PE O-22:1_18:1

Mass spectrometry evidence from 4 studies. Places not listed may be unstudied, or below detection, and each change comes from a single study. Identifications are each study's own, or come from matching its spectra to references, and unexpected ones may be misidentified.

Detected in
  feces (Homo sapiens) [1 study]
  HCT116 spheroids (Homo sapiens) [1 study]
  HT-29 spheroids (Homo sapiens) [1 study]
  blood (Homo sapiens) [1 study]

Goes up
  outer layer of 3D spheroid vs 2D monolayer [human HCT 116 colon carcinoma cells]: 2× (n=4)